Title: DDX39A DExD-box helicase 39A, Chlorocebus sabaeus

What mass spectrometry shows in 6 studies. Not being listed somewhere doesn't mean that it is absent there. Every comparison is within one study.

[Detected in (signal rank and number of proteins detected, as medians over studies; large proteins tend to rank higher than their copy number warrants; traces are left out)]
COS-7 cells: #86 of 7900 (1 study)
Vero E6 cells (Chlorocebus sabaeus with Severe acute respiratory syndrome coronavirus 2): #620 of 4300 (5 studies, 200 to 2500)
Vero E6 cells: #1400 of 5100 (2 studies, 180 to 2600)